== Small molecules in cecal contents of mice mono-colonized with an Anaerostipes strain ==

Germ-free adult male Swiss Webster mice were colonized with a single Anaerostipes strain, a butyrate-producing member of the Lachnospiraceae from the human gut, and cecal contents were collected nine days later. Metabolites were identified by matching to a library of authentic standards.

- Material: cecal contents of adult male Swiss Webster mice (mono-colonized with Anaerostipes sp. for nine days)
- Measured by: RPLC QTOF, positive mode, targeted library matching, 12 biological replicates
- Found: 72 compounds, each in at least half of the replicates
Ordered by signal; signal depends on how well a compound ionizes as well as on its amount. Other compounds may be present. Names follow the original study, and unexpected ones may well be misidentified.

Phenylalanine; Allo-isoleucine or Isoleucine; Proline; Choline; Creatinine; Tryptophan; Tyrosine; Glutamine; Arginine; Glutamic acid or N-Methyl-aspartic acid; Hexose phosphate; Alanine or Beta-Alanine or Sarcosine; 1-Aminocyclopropane-1-carboxylic acid; Glycylglycine: found in 7 of 12; Serine; Lysine; Histidine; Creatine; Methylnicotinic acid.
1,6-Anhydroglucose; 4-Hydroxyproline or 5-Aminolevulinic acid: found in 7 of 12; Nicotinic acid or Picolinic acid; Aspartic acid; Glycerophosphocholine; Betaine; N6,N6,N6-Trimethyllysine; Carnitine; Pyridoxamine; Pyroglutamic acid: found in 7 of 12; 2-Aminoadipic acid; Citrulline; Cytosine: found in 7 of 12; N-Acetylneuraminic acid; Adenosine; Disaccharide; Maltotriose or Raffinose; Pipecolic acid: found in 7 of 12; 3-Hydroxypropionic acid.
CAR 12:0; 5-Hydroxyindoleacetic acid: found in 7 of 12; Homocitrulline; Deoxycytidine; 1-Methylnicotinamide; Allantoin; Hexosamine; Riboflavin; Pyridoxine: found in 7 of 12; Ornithine; Taurine; Cinnamoylglycine; Cadaverine; CAR 3:0; Gluconolactone or Gulonic acid gamma-lactone: found in 7 of 12; Adenine: found in 7 of 12; Agmatine; Cystine; 2,6-Dimethoxybenzoic acid.
5-Hydroxytryptophan; Galactitol or Mannitol; Putrescine; Suberic acid: found in 7 of 12; Arabitol or Xylitol; 2-Methylbutyrylglycine: found in 7 of 12; Hexose: found in 7 of 12; 5-Hydroxylysine: found in 7 of 12; Phenylpropiolic acid: found in 7 of 12; N-Acetylleucine: found in 7 of 12; Ferulic acid: found in 7 of 12; Methyl indole-3-acetate: found in 7 of 12; Rhamnose or Fucose: found in 7 of 12; Thiamine monophosphate: found in 7 of 12; Indolelactic acid.

The profile is dominated by amino acids such as phenylalanine, isoleucine and proline, together with choline and creatinine. There are 12 replicates, more than the three to eight mice per group, so some are repeat samples from the same animals.